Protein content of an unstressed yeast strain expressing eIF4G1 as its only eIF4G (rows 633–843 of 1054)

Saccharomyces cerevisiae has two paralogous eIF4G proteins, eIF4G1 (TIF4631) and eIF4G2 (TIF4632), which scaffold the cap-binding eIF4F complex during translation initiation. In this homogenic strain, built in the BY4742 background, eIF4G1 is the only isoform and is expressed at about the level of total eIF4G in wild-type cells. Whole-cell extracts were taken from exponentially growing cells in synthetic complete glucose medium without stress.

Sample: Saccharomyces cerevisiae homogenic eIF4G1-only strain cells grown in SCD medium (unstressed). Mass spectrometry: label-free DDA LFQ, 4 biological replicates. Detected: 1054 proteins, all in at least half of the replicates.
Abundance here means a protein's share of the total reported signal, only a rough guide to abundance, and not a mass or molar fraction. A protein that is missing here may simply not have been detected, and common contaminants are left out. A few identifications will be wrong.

| Gene | Accession | Protein | Abundance (ppm) | Detected in |
| --- | --- | --- | --- | --- |
| BCY1 | P07278 | cAMP-dependent protein kinase regulatory subunit | 100 | 4/4 |
| HNT1 | Q04344 | Adenosine 5'-monophosphoramidase HNT1 | 100 | 4/4 |
| MGE1 | P38523 | GrpE protein homolog, mitochondrial | 100 | 4/4 |
| CPA1 | P07258 | Carbamoyl phosphate synthase arginine-specific small chain | 100 | 4/4 |
| NDE1 | P40215 | External NADH-ubiquinone oxidoreductase 1, mitochondrial | 100 | 4/4 |
| RAD23 | P32628 | UV excision repair protein RAD23 | 100 | 4/4 |
| SEC7 | P11075 | ADP-ribosylation factor guanine nucleotide-exchange factor SEC7 | 100 | 4/4 |
| NUG1 | P40010 | Nuclear GTP-binding protein NUG1 | 100 | 4/4 |
| ARC40 | P38328 | Actin-related protein 2/3 complex subunit 1 | 100 | 4/4 |
| FSH1 | P38777 | Family of serine hydrolases 1 | 100 | 4/4 |
| ZPR1 | P53303 | Zinc finger chaperone ZPR1 | 100 | 4/4 |
| YET1 | P35723 | Endoplasmic reticulum transmembrane protein 1 | 100 | 4/4 |
| POB3 | Q04636 | FACT complex subunit POB3 | 100 | 4/4 |
| AAH1 | P53909 | Adenine deaminase | 100 | 4/4 |
| GCD2 | P12754 | Translation initiation factor eIF2B subunit delta | 100 | 4/4 |
| GRX2 | P17695 | Glutaredoxin-2 | 100 | 4/4 |
| NOP16 | P40007 | Nucleolar protein 16 | 100 | 4/4 |
| YMR027W | Q04371 | Damage-control phosphatase YMR027W | 100 | 4/4 |
| GLO1 | P50107 | Glyoxalase I | 100 | 2/4 |
| YSA1 | Q01976 | ADP-ribose pyrophosphatase | 100 | 4/4 |
| VPS74 | Q06385 | Vacuolar protein sorting-associated protein 74 | 100 | 4/4 |
| MNN9 | P39107 | Mannan polymerase complexes subunit MNN9 | 100 | 4/4 |
| MAE1 | P36013 | NAD-dependent malic enzyme, mitochondrial | 99 | 4/4 |
| YNL108C | P53929 | Uncharacterized protein YNL108C | 98 | 3/4 |
| KAP95 | Q06142 | Importin subunit beta-1 | 98 | 4/4 |
| LSB3 | P43603 | LAS seventeen-binding protein 3 | 97 | 4/4 |
| PRX1 | P34227 | Peroxiredoxin PRX1, mitochondrial | 96 | 4/4 |
| DOG2/DOG1 | P38773 | 2-deoxyglucose-6-phosphate phosphatase 2 | 96 | 4/4 |
| CPR5 | P35176 | Peptidyl-prolyl cis-trans isomerase D | 96 | 4/4 |
| DCS1 | Q06151 | m7GpppX diphosphatase | 95 | 4/4 |
| GCN20 | P43535 | Protein GCN20 | 95 | 4/4 |
| SAC1 | P32368 | Phosphatidylinositol-3-phosphatase SAC1 | 95 | 4/4 |
| KGD2 | P19262 | Dihydrolipoyllysine-residue succinyltransferase component of 2-oxoglutarate dehydrogenase complex, mitochondrial | 95 | 4/4 |
| STE24 | P47154 | CAAX prenyl protease 1 | 94 | 3/4 |
| ALD5 | P40047 | Aldehyde dehydrogenase 5, mitochondrial | 94 | 4/4 |
| PAN5 | P38787 | 2-dehydropantoate 2-reductase | 94 | 4/4 |
| SRM1 | P21827 | Guanine nucleotide exchange factor SRM1 | 93 | 4/4 |
| VTC4 | P47075 | Vacuolar transporter chaperone complex subunit 4 | 93 | 4/4 |
| ERG1 | P32476 | Squalene epoxidase ERG1 | 93 | 4/4 |
| HIS4 | P00815 | Histidine biosynthesis trifunctional protein | 92 | 4/4 |
| PUF6 | Q04373 | Pumilio homology domain family member 6 | 92 | 4/4 |
| SXM1 | Q04175 | Importin beta SMX1 | 91 | 4/4 |
| UBP6 | P43593 | Ubiquitin carboxyl-terminal hydrolase 6 | 91 | 4/4 |
| LSM7 | P53905 | LSM complex subunit LSM7 | 91 | 3/4 |
| ADE1 | P27616 | Phosphoribosylaminoimidazole-succinocarboxamide synthase | 91 | 4/4 |
| SEC63 | P14906 | Protein translocation protein SEC63 | 91 | 4/4 |
| PRM15 | Q03262 | Phosphoribomutase | 90 | 4/4 |
| ETR1 | P38071 | Enoyl-[acyl-carrier-protein] reductase, mitochondrial | 90 | 4/4 |
| RSP5 | P39940 | E3 ubiquitin-protein ligase RSP5 | 90 | 4/4 |
| RRP14 | P36080 | Ribosomal RNA-processing protein 14 | 90 | 3/4 |
| MCR1 | P36060 | NADH-cytochrome b5 reductase 2 | 90 | 4/4 |
| FOL2 | P51601 | GTP cyclohydrolase 1 | 89 | 3/4 |
| ARC18 | Q05933 | Actin-related protein 2/3 complex subunit 3 | 89 | 4/4 |
| SPT5 | P27692 | Transcription elongation factor SPT5 | 89 | 4/4 |
| CAP1 | P28495 | F-actin-capping protein subunit alpha | 89 | 4/4 |
| IMD2 | P38697 | Inosine-5'-monophosphate dehydrogenase 2 | 88 | 4/4 |
| TPS3 | P38426 | Trehalose synthase complex regulatory subunit TPS3 | 88 | 4/4 |
| DBP8 | P38719 | ATP-dependent RNA helicase DBP8 | 88 | 4/4 |
| KRE33 | P53914 | RNA cytidine acetyltransferase | 88 | 4/4 |
| NIF3 | P53081 | NGG1-interacting factor 3 | 88 | 4/4 |
| ARO7 | P32178 | Chorismate mutase | 87 | 4/4 |
| NHP2 | P32495 | H/ACA ribonucleoprotein complex subunit NHP2 | 87 | 4/4 |
| GLO3 | P38682 | ADP-ribosylation factor GTPase-activating protein GLO3 | 87 | 4/4 |
| CAJ1 | P39101 | Protein CAJ1 | 87 | 4/4 |
| MTR4 | P47047 | ATP-dependent RNA helicase DOB1 | 87 | 4/4 |
| RKI1 | Q12189 | Ribose-5-phosphate isomerase | 87 | 4/4 |
| CCP1 | P00431 | Cytochrome c peroxidase, mitochondrial | 86 | 4/4 |
| SVF1 | Q05515 | Ceramide-binding protein SVF1 | 86 | 4/4 |
| YIR035C | P40579 | Uncharacterized oxidoreductase YIR035C | 85 | 3/4 |
| VTC2 | P43585 | Vacuolar transporter chaperone complex subunit 2 | 85 | 4/4 |
| VPS21 | P36017 | Vacuolar protein sorting-associated protein 21 | 84 | 4/4 |
| SRP21 | P32342 | Signal recognition particle subunit SRP21 | 84 | 4/4 |
| VAC8 | P39968 | Vacuolar protein 8 | 84 | 4/4 |
| ADE12 | P80210 | Adenylosuccinate synthetase | 84 | 4/4 |
| LYS9 | P38999 | Saccharopine dehydrogenase [NADP(+), L-glutamate-forming] | 84 | 4/4 |
| CAR1 | P00812 | Arginase | 83 | 4/4 |
| DBP3 | P20447 | ATP-dependent RNA helicase DBP3 | 83 | 4/4 |
| PDX3 | P38075 | Pyridoxamine 5'-phosphate oxidase | 83 | 4/4 |
| BNA1 | P47096 | 3-hydroxyanthranilate 3,4-dioxygenase | 83 | 4/4 |
| APE1 | P14904 | Vacuolar aminopeptidase 1 | 82 | 4/4 |
| ADE2 | P21264 | Phosphoribosylaminoimidazole carboxylase | 82 | 4/4 |
| ADE17 | P38009 | Bifunctional purine biosynthesis protein ADE17 | 82 | 4/4 |
| TOM20 | P35180 | Mitochondrial import receptor subunit TOM20 | 81 | 4/4 |
| TUM1 | Q08686 | Thiosulfate sulfurtransferase TUM1 | 81 | 4/4 |
| YLR460C/YCR102C | P54007 | Uncharacterized protein YLR460C | 81 | 3/4 |
| RET3 | P53600 | Coatomer subunit zeta | 81 | 4/4 |
| FSF1 | Q12029 | Sideroflexin FSF1 | 81 | 4/4 |
| KAP104 | P38217 | Importin subunit beta-2 | 81 | 3/4 |
| LAP3 | Q01532 | Cysteine proteinase 1, mitochondrial | 80 | 4/4 |
| RBG2 | P53295 | Ribosome-interacting GTPase 2 | 80 | 4/4 |
| MDN1 | Q12019 | Midasin | 80 | 4/4 |
| NOP7 | P53261 | Pescadillo homolog | 80 | 4/4 |
| RPL37B | P51402 | Large ribosomal subunit protein eL37B | 79 | 2/4 |
| PYC1 | P11154 | Pyruvate carboxylase 1 | 79 | 4/4 |
| PHB2 | P50085 | Prohibitin-2 | 79 | 4/4 |
| EXG1 | P23776 | Glucan 1,3-beta-glucosidase I/II | 79 | 4/4 |
| PSE1 | P32337 | Importin subunit beta-3 | 78 | 4/4 |
| PHO13 | P19881 | 4-nitrophenylphosphatase | 78 | 4/4 |
| KRR1 | P25586 | KRR1 small subunit processome component | 78 | 4/4 |
| HMT1 | P38074 | Protein arginine N-methyltransferase 1 | 78 | 4/4 |
| HRP1 | Q99383 | Nuclear polyadenylated RNA-binding protein 4 | 78 | 4/4 |
| PNO1 | Q99216 | Pre-rRNA-processing protein PNO1 | 78 | 4/4 |
| RFA1 | P22336 | Replication factor A protein 1 | 77 | 4/4 |
| MYO2 | P19524 | Myosin-2 | 77 | 4/4 |
| GET4 | Q12125 | Golgi to ER traffic protein 4 | 76 | 4/4 |
| ELO1 | P39540 | Fatty acid elongase 1 | 76 | 4/4 |
| AIM45 | Q12480 | Probable electron transfer flavoprotein subunit alpha, mitochondrial | 76 | 4/4 |
| ARC15 | P40518 | Actin-related protein 2/3 complex subunit 5 | 76 | 4/4 |
| MLC1 | P53141 | Myosin light chain 1 | 76 | 4/4 |
| CPS1 | P27614 | Carboxypeptidase S | 76 | 3/4 |
| SER33 | P40510 | D-3-phosphoglycerate dehydrogenase 2 | 76 | 4/4 |
| GDA1 | P32621 | Guanosine-diphosphatase | 75 | 3/4 |
| GGA2 | P38817 | ADP-ribosylation factor-binding protein GGA2 | 75 | 4/4 |
| PAC10 | P48363 | Prefoldin subunit 3 | 75 | 4/4 |
| RBG1 | P39729 | Ribosome-interacting GTPase 1 | 75 | 4/4 |
| MAK11 | P20484 | Protein MAK11 | 75 | 4/4 |
| YOL057W | Q08225 | Probable dipeptidyl peptidase 3 | 74 | 4/4 |
| NOG2 | P53742 | Nucleolar GTP-binding protein 2 | 74 | 4/4 |
| STT3 | P39007 | Dolichyl-diphosphooligosaccharide--protein glycosyltransferase subunit STT3 | 74 | 3/4 |
| RPA43 | P46669 | DNA-directed RNA polymerase I subunit RPA43 | 74 | 4/4 |
| PRO1 | P32264 | Glutamate 5-kinase | 74 | 4/4 |
| DIM1 | P41819 | Dimethyladenosine transferase | 73 | 4/4 |
| HCR1 | Q05775 | Eukaryotic translation initiation factor 3 subunit J | 73 | 4/4 |
| HIS7 | P33734 | Imidazole glycerol phosphate synthase hisHF | 73 | 4/4 |
| NFS1 | P25374 | Cysteine desulfurase, mitochondrial | 73 | 4/4 |
| SEC18 | P18759 | Vesicular-fusion protein SEC18 | 72 | 4/4 |
| DBP9 | Q06218 | ATP-dependent RNA helicase DBP9 | 72 | 4/4 |
| SPN1 | Q06505 | Transcription factor SPN1 | 72 | 3/4 |
| TIM23 | P32897 | Mitochondrial import inner membrane translocase subunit TIM23 | 71 | 4/4 |
| MYO5 | Q04439 | Myosin-5 | 71 | 3/4 |
| HSP78 | P33416 | Heat shock protein 78, mitochondrial | 71 | 4/4 |
| RFC2 | P40348 | Replication factor C subunit 2 | 71 | 4/4 |
| CDC3 | P32457 | Cell division control protein 3 | 71 | 4/4 |
| RPA49 | Q01080 | DNA-directed RNA polymerase I subunit RPA49 | 71 | 4/4 |
| YCR051W | P25631 | Ankyrin repeat-containing protein YCR051W | 71 | 4/4 |
| GCD7 | P32502 | Translation initiation factor eIF2B subunit beta | 71 | 4/4 |
| RVS167 | P39743 | Reduced viability upon starvation protein 167 | 70 | 4/4 |
| YBL036C | P38197 | Pyridoxal phosphate homeostasis protein | 70 | 3/4 |
| UTR2 | P32623 | Congo red hypersensitive protein 2 | 70 | 4/4 |
| HOC1 | P47124 | Putative glycosyltransferase HOC1 | 70 | 4/4 |
| QNS1 | P38795 | Glutamine-dependent NAD(+) synthetase | 70 | 4/4 |
| RHO5 | P53879 | GTP-binding protein RHO5 | 70 | 2/4 |
| YJL055W | P47044 | LOG family protein YJL055W | 70 | 3/4 |
| LSM12 | P38828 | Protein LSM12 | 70 | 4/4 |
| TPS2 | P31688 | Trehalose-phosphatase | 70 | 4/4 |
| LSC2 | P53312 | Succinate--CoA ligase [ADP-forming] subunit beta, mitochondrial | 69 | 4/4 |
| ARO3 | P14843 | Phospho-2-dehydro-3-deoxyheptonate aldolase, phenylalanine-inhibited | 69 | 4/4 |
| NMA111 | P53920 | Pro-apoptotic serine protease NMA111 | 69 | 4/4 |
| KTR3 | P38130 | Probable mannosyltransferase KTR3 | 69 | 4/4 |
| LAP2 | Q10740 | Leucine aminopeptidase 2 | 69 | 4/4 |
| TMA22 | P47089 | Translation machinery-associated protein 22 | 68 | 4/4 |
| DRS1 | P32892 | ATP-dependent RNA helicase DRS1 | 68 | 4/4 |
| UTP15 | Q04305 | U3 small nucleolar RNA-associated protein 15 | 68 | 4/4 |
| GAD1 | Q04792 | Glutamate decarboxylase | 67 | 4/4 |
| EMG1 | Q06287 | Ribosomal RNA small subunit methyltransferase NEP1 | 67 | 4/4 |
| ARI1 | P53111 | NADPH-dependent aldehyde reductase ARI1 | 67 | 4/4 |
| AIM9 | P40053 | Altered inheritance of mitochondria protein 9, mitochondrial | 66 | 4/4 |
| RBD2 | Q12270 | Rhomboid-type serine protease 2 | 66 | 4/4 |
| YTM1 | Q12024 | Ribosome biogenesis protein YTM1 | 66 | 3/4 |
| NUP57 | P48837 | Nucleoporin NUP57 | 66 | 4/4 |
| NOP13 | P53883 | Nucleolar protein 13 | 66 | 3/4 |
| MNN5 | P46982 | Alpha-1,2-mannosyltransferase MNN5 | 65 | 4/4 |
| ADE8 | P04161 | Phosphoribosylglycinamide formyltransferase | 65 | 4/4 |
| OAC1 | P32332 | Mitochondrial oxaloacetate transport protein | 65 | 4/4 |
| SEC17 | P32602 | Alpha-soluble NSF attachment protein | 65 | 4/4 |
| NAN1 | Q02931 | NET1-associated nuclear protein 1 | 65 | 4/4 |
| FCY1 | Q12178 | Cytosine deaminase | 65 | 4/4 |
| CDC12 | P32468 | Cell division control protein 12 | 65 | 4/4 |
| BNA5 | Q05979 | Kynureninase | 65 | 4/4 |
| TPA1 | P40032 | Prolyl 3,4-dihydroxylase TPA1 | 64 | 4/4 |
| TMA108 | P40462 | Protein TMA108 | 64 | 4/4 |
| DOT5 | P40553 | Peroxiredoxin DOT5 | 64 | 4/4 |
| GSY2 | P27472 | Glycogen [starch] synthase isoform 2 | 64 | 4/4 |
| EMP47 | P43555 | Protein EMP47 | 64 | 4/4 |
| CIR1 | P42940 | Probable electron transfer flavoprotein subunit beta | 64 | 3/4 |
| RSC8 | P43609 | Chromatin structure-remodeling complex protein RSC8 | 64 | 3/4 |
| CBC2 | Q08920 | Nuclear cap-binding protein subunit 2 | 63 | 4/4 |
| CAF16 | P43569 | CCR4-associated factor 16 | 63 | 4/4 |
| RRP12 | Q12754 | Ribosomal RNA-processing protein 12 | 63 | 4/4 |
| SRP54 | P20424 | Signal recognition particle subunit SRP54 | 63 | 3/4 |
| RPN12 | P32496 | 26S proteasome regulatory subunit RPN12 | 63 | 4/4 |
| EDE1 | P34216 | EH domain-containing and endocytosis protein 1 | 63 | 4/4 |
| SRP72 | P38688 | Signal recognition particle subunit SRP72 | 63 | 3/4 |
| GCS1 | P35197 | ADP-ribosylation factor GTPase-activating protein GCS1 | 62 | 4/4 |
| GBP2 | P25555 | Serine/arginine (SR)-type shuttling mRNA binding protein GBP2 | 62 | 4/4 |
| SFB3 | P38810 | SED5-binding protein 3 | 62 | 4/4 |
| UTP10 | P42945 | U3 small nucleolar RNA-associated protein 10 | 62 | 4/4 |
| PMT4 | P46971 | Dolichyl-phosphate-mannose--protein mannosyltransferase 4 | 62 | 3/4 |
| SLY1 | P22213 | Protein SLY1 | 61 | 4/4 |
| KGD1 | P20967 | 2-oxoglutarate dehydrogenase, mitochondrial | 61 | 4/4 |
| VMA10 | P48836 | V-type proton ATPase subunit G | 61 | 3/4 |
| RIO2 | P40160 | Serine/threonine-protein kinase RIO2 | 60 | 4/4 |
| REP1 | P03871 | Partitioning protein REP1 | 60 | 4/4 |
| HOG1 | P32485 | Mitogen-activated protein kinase HOG1 | 60 | 4/4 |
| PHO3 | P24031 | Constitutive acid phosphatase | 60 | 3/4 |
| ENP1 | P38333 | Essential nuclear protein 1 | 60 | 4/4 |
| BCP1 | Q06338 | Protein BCP1 | 60 | 4/4 |
| LSG1 | P53145 | Large subunit GTPase 1 | 60 | 4/4 |
| HMO1 | Q03973 | High mobility group protein 1 | 60 | 4/4 |
| NIC96 | P34077 | Nucleoporin NIC96 | 60 | 4/4 |
| NOP9 | P47077 | Nucleolar protein 9 | 60 | 4/4 |
| ESS1 | P22696 | Peptidyl-prolyl cis-trans isomerase ESS1 | 59 | 3/4 |
| SHP1 | P34223 | UBX domain-containing protein 1 | 59 | 3/4 |
| SLA2 | P33338 | Protein SLA2 | 59 | 3/4 |
| PBP1 | P53297 | PAB1-binding protein 1 | 58 | 4/4 |
| BBC1 | P47068 | Myosin tail region-interacting protein MTI1 | 58 | 3/4 |
| HPT1 | Q04178 | Hypoxanthine-guanine phosphoribosyltransferase | 58 | 4/4 |
| GAS5 | Q08193 | 1,3-beta-glucanosyltransferase GAS5 | 58 | 4/4 |
| AYR1 | P40471 | NADPH-dependent 1-acyldihydroxyacetone phosphate reductase | 58 | 3/4 |
| TMA16 | Q08687 | Translation machinery-associated protein 16 | 58 | 4/4 |
| OST3 | P48439 | Dolichyl-diphosphooligosaccharide--protein glycosyltransferase subunit 3 | 57 | 4/4 |